## Homo sapiens FOLH1 Glutamate carboxypeptidase 2 [Q04609]

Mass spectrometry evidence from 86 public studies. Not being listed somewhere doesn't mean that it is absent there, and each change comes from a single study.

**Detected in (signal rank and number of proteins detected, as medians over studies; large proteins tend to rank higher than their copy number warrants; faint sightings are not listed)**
- prostate tumor xenograft  #29 of 1500 (1 study)
- LNCaP cells  #190 of 6000 (7 studies, 12 to 600)
- LNCaP AI cells  #270 of 6700 (1 study)
- gut microbiome (microbial community with Homo sapiens)  #210 of 790 (1 study)
- VCaP cells  #640 of 7100 (1 study)
- prostate cancer cells  #580 of 5500 (2 studies, 130 to 1000)
- feces (microbial community with Homo sapiens)  #110 of 180 (1 study)
- feces  #220 of 610 (1 study)
- amniotic fluid  #380 of 1700 (2 studies, 290 to 480)
- semen  #390 of 1300 (2 studies, 200 to 570)
- trigeminal ganglion  #660 of 2300 (1 study)
- seminal plasma  #400 of 780 (1 study)
- sperm  #850 of 3300 (6 studies, 73 to 2700)
- tear fluid  #810 of 3000 (5 studies, 520 to 1500)
- prostate  #1100 of 4700 (2 studies, 700 to 1500)
- LGG275 astrocytoma cells  #1200 of 5300 (1 study)
- 22Rv1 cells  #1200 of 5400 (6 studies, 940 to 2600)
- cerebral cortex  #1400 of 6100 (2 studies, 1100 to 1700)
- PC-3 cells  #1500 of 6400 (3 studies, 1500 to 4000)
- white matter  #1400 of 3600 (3 studies, 740 to 1700)
- bile  #1100 of 2000 (2 studies, 840 to 1300)
- entorhinal cortex  #1700 of 4800 (1 study)
- skin tumor  #2000 of 6500 (1 study)
- pancreatic tumor  #2400 of 7600 (1 study)
- substantia nigra  #2200 of 5000 (2 studies, 1000 to 3300)
- brainstem  #1900 of 4000 (1 study)
- kidney cortex  #2400 of 6200 (1 study)
- kidney  #2000 of 3900 (1 study)
- pancreatic duct-like organoids  #2100 of 4200 (1 study)
- prefrontal cortex  #3200 of 8500 (1 study)
- brain  #2700 of 5500 (2 studies, 1600 to 3700)
- hippocampus  #2500 of 4700 (2 studies, 2300 to 2600)
- frontal cortex  #2300 of 4100 (3 studies, 2100 to 4300)
- bile duct  #2500 of 4600 (1 study)
- prostate cancer organoids  #3200 of 7100 (1 study)
- CA1 region of hippocampus  #2800 of 5300 (1 study)
- parietal cortex  #2300 of 3700 (1 study)
- liver  #3100 of 6300 (4 studies, 1400 to 4000)
- perirhinal cortex  #2800 of 4900 (1 study)
- temporal cortex  #3100 of 5300 (1 study)
- occipital cortex  #2600 of 3800 (1 study)
- kidney tubulointerstitium  #3800 of 6800 (1 study)
- induced hepatocytes  #3700 of 5900 (1 study)
- placenta barrier model  #4400 of 7000 (1 study)
- lung  #6300 of 9800 (2 studies, 5500 to 7100)

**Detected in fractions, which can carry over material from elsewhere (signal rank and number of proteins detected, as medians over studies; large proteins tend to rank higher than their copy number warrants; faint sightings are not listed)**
- amniotic fluid, extracellular vesicles  #34 of 4100 (2 studies, 25 to 42)
- seminal plasma, extracellular vesicles  #74 of 2200 (1 study)
- LNCaP cells, extracellular vesicles  #110 of 3800 (1 study)
- brain white matter, myelin  #460 of 4600 (1 study)
- urine, extracellular vesicles  #380 of 1700 (1 study)
- angular gyrus, sarkosyl-insoluble fraction  #960 of 7500 (1 study)
- PC-3 cells, extracellular vesicles  #680 of 3600 (1 study)
- spinal cord, synaptoneurosomes  #1200 of 5500 (1 study)
- hippocampus, RIPA buffer extract  #1200 of 4200 (1 study)

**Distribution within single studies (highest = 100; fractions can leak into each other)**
- prostate cancer cell lines 100, thyroid cancer cells 1

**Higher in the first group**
- PTGES3 CRISPRi knockdown vs control sgRNA [human 22Rv1 prostate cancer cells expressing CRISPRi]: 1.5x (n=3)
- SARS-CoV-2 infection vs mock [primary human brain astrocytes cultured from healthy cortical tissue]: 1.5x (n=3)
- HIV-1 and SARS-CoV-2 co-infection vs mock [primary human brain astrocytes cultured from healthy cortical tissue]: 1.7x (n=3)
- cerebral amyloid angiopathy vs non-demented controls (Braak 0-3) [frontal cortex tissue homogenates from human donors]: 1.5x (n=5)
- induced hepatocytes vs iPSCs, both control [induced hepatocytes differentiated from human iPSCs in culture vs human induced pluripotent stem cells]: quantified only in iHep control (n=5)
- Crohn's disease vs healthy control [intestinal biopsies (ileum or colon) from newly diagnosed, treatment-naive patients and healthy controls]: 2.9x (n=67)
- LNCaP prostate cancer cells vs benign RWPE-1 cells, both in MEM [human LNCaP prostate cancer cells vs human RWPE-1 benign prostate epithelial cells]: 2.2x (n=3)

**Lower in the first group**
- about 26 weeks vs about 20 weeks of gestation [albumin-depleted amniotic fluid from pregnant women]: 1.8x (n=7)
- about 31-33 weeks vs about 20 weeks of gestation [albumin-depleted amniotic fluid from pregnant women]: 1.7x (n=7)
- term vs second trimester gestation [extracellular vesicles isolated from human amniotic fluid]: 22x (n=6)
- triple-negative breast tumor vs matched adjacent non-tumor tissue [surgically resected breast tissue from patients with triple-negative breast cancer]: 3.4x (n=9)
- 10 nM R1881 vs ethanol vehicle [human LNCaP cells grown in charcoal-stripped serum medium]: 1.5x (n=3)
- KSFM vs MEM culture medium in RWPE-1 cells [human RWPE-1 benign prostate epithelial cells]: 14x (n=3)
- CPSF6 knockdown vs non-silencing control, both at 32 °C [human U-2 OS osteosarcoma cells]: quantified only in control 32 °C (n=4)
- reconditioning with whole blood vs decellularized [tissue-engineered human veins]: 1.5x (n=15)

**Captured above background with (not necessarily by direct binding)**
- endocytosed biotinylated capture vs control capture, hypoxia [streptavidin pull-downs from patient-derived glioblastoma culture U3047MG]: 17x (n=3)

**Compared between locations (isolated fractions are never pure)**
- isolated cerebral vessels vs bulk cortical tissue [cortical brain tissue of healthy adult humans]: 6.7x lower (n=4)
- CD44-negative GLAST-negative oligodendrocyte-like cells vs CD44-positive GLAST-positive astrocyte-like cells [sorted cells of the IDH1-mutant astrocytoma-derived line LGG275 after growth factor withdrawal]: 2.9x lower (n=3)